Sus scrofa PLTP – Phospholipid transfer protein

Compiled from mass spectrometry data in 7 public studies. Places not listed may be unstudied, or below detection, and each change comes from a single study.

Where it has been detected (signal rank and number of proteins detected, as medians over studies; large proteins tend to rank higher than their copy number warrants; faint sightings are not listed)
• cerebrospinal fluid: no. 65 of 740 (1 study)
• blood plasma: no. 110 of 1000 (1 study)
• blood serum: no. 170 of 320 (1 study)
• granulosa cells: no. 1800 of 3100 (1 study)
• anterior pituitary cells: no. 3700 of 6400 (1 study)
• lung: no. 4200 of 6100 (1 study)

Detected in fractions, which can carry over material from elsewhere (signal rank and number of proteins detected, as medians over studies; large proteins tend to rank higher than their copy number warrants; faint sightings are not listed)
• blood plasma, depleted of abundant proteins: no. 290 of 1100 (1 study)